== Stard13 (StAR-related lipid transfer protein 13), Rattus norvegicus ==

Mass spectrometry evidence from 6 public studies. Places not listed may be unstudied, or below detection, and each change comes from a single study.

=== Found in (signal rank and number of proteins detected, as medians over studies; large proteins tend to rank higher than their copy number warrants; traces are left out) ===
  heart — no. 4200 of 6700 (1 study)
  INS-1E cells — no. 6700 of 10000 (1 study)

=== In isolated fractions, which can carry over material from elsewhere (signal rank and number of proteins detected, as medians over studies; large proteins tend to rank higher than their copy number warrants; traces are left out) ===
  L6 myoblasts, membranes — no. 830 of 6200 (1 study)

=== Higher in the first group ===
  neonatal rat ventricular myocytes in culture; Tbx18 transduction vs GFP transduction: 1.6-fold (n=5)

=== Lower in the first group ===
  rat INS-1E insulinoma cells; thapsigargin 200 nM (24 h) vs untreated: 1.3-fold (n=2)
  membrane-enriched fraction of rat L6 myoblast cell line differentiated into myotubes; 7-day myotubes vs undifferentiated myoblasts: 1.4-fold (n=3)

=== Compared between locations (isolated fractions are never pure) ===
  Rattus norvegicus INS-1E cells; cytoplasm vs total lysate: 2.5-fold higher (n=3)

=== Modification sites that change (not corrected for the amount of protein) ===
  S133 phosphorylation (D3ZU63): differentiated rat L6 myotubes; hyperosmotic stress vs untreated: 5.1-fold lower (n=3)
  S183 phosphorylation (D3ZU63): differentiated rat L6 myotubes; aripiprazole vs untreated: quantified only in aripiprazole (n=4)
  S185 phosphorylation (D3ZU63): differentiated rat L6 myotubes; DNP vs untreated: 2.3-fold higher (n=4)
  S231 phosphorylation (D3ZU63): differentiated rat L6 myotubes; hyperosmotic stress vs untreated: 3.1-fold higher (n=3)
  S235 phosphorylation (D3ZU63): differentiated rat L6 myotubes; hyperosmotic stress vs untreated: 5.3-fold higher (n=3)
  S334 phosphorylation (D3ZU63): differentiated rat L6 myotubes; DNP vs untreated: 1.9-fold lower (n=4)
  S453 phosphorylation (D3ZU63): differentiated rat L6 myotubes; aripiprazole vs untreated: 3.2-fold higher (n=4)
  S456 phosphorylation (D3ZU63): differentiated rat L6 myotubes; aripiprazole vs untreated: 2.4-fold higher (n=4)